Rhodotorula toruloides RHTO_06979 (Homocitrate synthase)

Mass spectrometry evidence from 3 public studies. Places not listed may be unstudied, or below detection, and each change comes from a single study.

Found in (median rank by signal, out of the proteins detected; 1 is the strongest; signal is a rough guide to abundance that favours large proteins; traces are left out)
- cultured cells: #140 of 2800 (3 studies, 94 to 150)

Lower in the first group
- Rhodotorula toruloides cells grown on xylose in batch bioreactors | 120 h stationary phase vs 48 h exponential phase | 2x (n=3)
- Rhodotorula toruloides cells grown on xylose in batch bioreactors | 168 h late stationary phase vs 48 h exponential phase | 2.1x (n=3)